Title: MEAF6 (Chromatin modification-related protein MEAF6) in Gallus gallus

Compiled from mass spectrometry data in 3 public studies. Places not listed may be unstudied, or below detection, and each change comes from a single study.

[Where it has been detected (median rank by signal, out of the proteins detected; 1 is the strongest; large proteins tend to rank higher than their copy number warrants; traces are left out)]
- chondrogenic micromass culture — #1200 of 5900 (1 study)
- DT40 cells — #3300 of 6100 (1 study)

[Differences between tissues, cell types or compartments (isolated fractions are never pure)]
- Gallus gallus embryo cells | migrasomes (collagen) vs cell body | 2.1-fold lower (n=3)
- Gallus gallus embryo cells | migrasomes (trypsin) vs cell body | 2.7-fold lower (n=2)